**ATIII-R2 (Antithrombin III isoform), Homo sapiens [A0A2S0BDD1]**

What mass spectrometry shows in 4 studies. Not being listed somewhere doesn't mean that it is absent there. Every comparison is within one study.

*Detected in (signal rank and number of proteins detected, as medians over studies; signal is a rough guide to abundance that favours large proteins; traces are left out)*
kidney perfusate | rank 16 of 310 (1 study)
mitral valve | rank 73 of 780 (1 study)
liver perfusate | rank 100 of 170 (1 study)
coronary artery smooth muscle cells | rank 1700 of 3600 (2 studies, 1100 to 2300)